## Primary human cholangiocytes treated with 1 µM Compound X versus vehicle for 18 hours

Compound X is a heterobifunctional protein degrader that recruits CRBN to a kinase target. Because it is basic and lipophilic, it can accumulate in acidic lysosomes. It caused bile duct injury in dogs and is toxic to cultured cholangiocytes at low micromolar concentrations. Primary human intrahepatic cholangiocytes were given 1 µM Compound X or DMSO vehicle for 18 hours.

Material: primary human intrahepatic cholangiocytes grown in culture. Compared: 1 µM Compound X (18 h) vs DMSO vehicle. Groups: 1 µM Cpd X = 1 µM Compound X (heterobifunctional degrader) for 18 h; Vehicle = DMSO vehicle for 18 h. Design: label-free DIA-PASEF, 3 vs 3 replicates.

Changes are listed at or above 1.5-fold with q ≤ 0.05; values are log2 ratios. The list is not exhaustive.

Of 7476 proteins compared, 51 were higher and 18 lower in “1 µM Cpd X” than in “Vehicle”.

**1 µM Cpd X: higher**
gene,protein_name,log2_ratio,consistent_replicates,q
FABP3,"Fatty acid-binding protein, heart",+2.3,3/3,0.0008
HMGCS1,"Hydroxymethylglutaryl-CoA synthase, cytoplasmic",+2.1,3/3,5e-05
FDFT1,Squalene synthase,+1.8,3/3,0.0006
SQLE,Squalene monooxygenase,+1.8,3/3,0.009
HMGCR,3-hydroxy-3-methylglutaryl-coenzyme A reductase,+1.7,3/3,0.004
SC5D,Lathosterol oxidase,+1.6,3/3,0.03
IDI1,Isopentenyl-diphosphate Delta-isomerase 1,+1.5,3/3,0.0003
LDLR,Low-density lipoprotein receptor,+1.4,3/3,0.0005
N4BP2L2,NEDD4-binding protein 2-like 2,+1.4,3/3,0.02
FOSL1,Fos-related antigen 1,+1.3,3/3,0.03
FADS1,Acyl-CoA (8-3)-desaturase,+1.2,3/3,0.0005
CYP1B1,Cytochrome P450 1B1,+1.2,3/3,0.0008
SV2A,Synaptic vesicle glycoprotein 2A,+1.1,3/3,0.005
ACSS2,"Acetyl-coenzyme A synthetase, cytoplasmic",+1.1,3/3,0.0007
FDPS,Farnesyl pyrophosphate synthase,+1.1,3/3,0.003
SCD,Stearoyl-CoA desaturase,+1.1,3/3,0.004
NPC2,NPC intracellular cholesterol transporter 2,+1.1,3/3,0.006
SNCA,Alpha-synuclein,+1.1,3/3,0.02
ING5,Inhibitor of growth protein 5,+1.0,3/3,0.02
S100A10,Protein S100-A10,+1.0,3/3,0.02
FASN,Fatty acid synthase,+0.9,3/3,0.003
MICOS10,MICOS complex subunit MIC10,+0.9,3/3,0.03
FADS2,Acyl-CoA 6-desaturase,+0.9,3/3,0.005
TSR2,Pre-rRNA-processing protein TSR2 homolog,+0.9,3/3,0.04
LPIN1,Phosphatidate phosphatase LPIN1,+0.9,3/3,0.02
RPS12,Small ribosomal subunit protein eS12,+0.8,3/3,0.02
CCN1,CCN family member 1,+0.8,3/3,0.02
TFPI2,Tissue factor pathway inhibitor 2,+0.8,3/3,0.02
YIPF5,Protein YIPF5,+0.8,3/3,0.05
HIGD1A,"HIG1 domain family member 1A, mitochondrial",+0.8,3/3,0.04
ACAT2,"Acetyl-CoA acetyltransferase, cytosolic",+0.8,3/3,0.003
DNASE2,Deoxyribonuclease-2-alpha,+0.8,3/3,0.003
SLC2A6,"Solute carrier family 2, facilitated glucose transporter member 6",+0.8,3/3,0.01
PIP4P1,"Type 1 phosphatidylinositol 4,5-bisphosphate 4-phosphatase",+0.8,3/3,0.03
SERF2,Small EDRK-rich factor 2,+0.8,3/3,0.03
RNF7,RING-box protein 2,+0.8,3/3,0.03
LIPA,Lysosomal acid lipase/cholesteryl ester hydrolase,+0.7,3/3,0.03
MVD,Diphosphomevalonate decarboxylase,+0.7,3/3,0.02
HSD17B7,3-keto-steroid reductase/17-beta-hydroxysteroid dehydrogenase 7,+0.7,3/3,0.02
ACLY,ATP-citrate synthase,+0.7,3/3,0.02
CCN2,CCN family member 2,+0.7,3/3,0.04
COA6,Cytochrome c oxidase assembly factor 6 homolog,+0.7,3/3,0.03
NUTF2,Nuclear transport factor 2,+0.7,3/3,0.04
PDCD4,Programmed cell death protein 4,+0.7,3/3,0.04
BACE1,Beta-secretase 1,+0.7,3/3,0.04
CTSL,Procathepsin L,+0.6,3/3,0.01
TFG,Protein TFG,+0.6,3/3,0.02
TIMP1,Metalloproteinase inhibitor 1,+0.6,3/3,0.03
TMEM97,Sigma intracellular receptor 2,+0.6,3/3,0.02
MRPS17,Small ribosomal subunit protein uS17m,+0.6,3/3,0.04
BST1,ADP-ribosyl cyclase/cyclic ADP-ribose hydrolase 2,+0.6,3/3,0.04

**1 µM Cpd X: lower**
gene,name,log2_ratio,consistent_replicates,q
ASPM,Abnormal spindle-like microcephaly-associated protein,-1.2,3/3,0.04
LIMK1,LIM domain kinase 1,-1.1,3/3,0.009
ZWINT,Outer kinetochore KNL1 complex subunit ZWINT,-1.0,3/3,0.04
HELLS,Lymphoid-specific helicase,-1.0,3/3,0.04
PLIN2,Perilipin-2,-1.0,3/3,0.02
CKAP2L,Cytoskeleton-associated protein 2-like,-0.9,3/3,0.04
RHBDD1,Rhomboid-related protein 4,-0.9,3/3,0.04
ABCA1,Phospholipid-transporting ATPase ABCA1,-0.8,3/3,0.004
TOP2A,DNA topoisomerase 2-alpha,-0.8,3/3,0.006
PLK1,Serine/threonine-protein kinase PLK1,-0.8,3/3,0.03
UBE2C,Ubiquitin-conjugating enzyme E2 C,-0.8,3/3,0.01
RRM2,Ribonucleoside-diphosphate reductase subunit M2,-0.8,3/3,0.01
TPX2,Targeting protein for Xklp2,-0.7,3/3,0.03
ANLN,Anillin,-0.7,3/3,0.02
CCNB1,G2/mitotic-specific cyclin-B1,-0.7,3/3,0.04
NCAPD3,Condensin-2 complex subunit D3,-0.7,3/3,0.04
KIFC1,Kinesin-like protein KIFC1,-0.7,3/3,0.03
MKI67,Proliferation marker protein Ki-67,-0.7,3/3,0.009

Enzymes of the mevalonate and sterol pathways rise together with LDLR and the lysosomal cholesterol transporter NPC2, while the cholesterol exporter ABCA1 falls. Both are typical responses to low sterol in the endoplasmic reticulum. Falling levels of mitotic and replication proteins (PLK1, TOP2A, CCNB1, MKI67, TPX2) indicate fewer dividing cells. The replicates are technical repeats from a single commercial cell lot.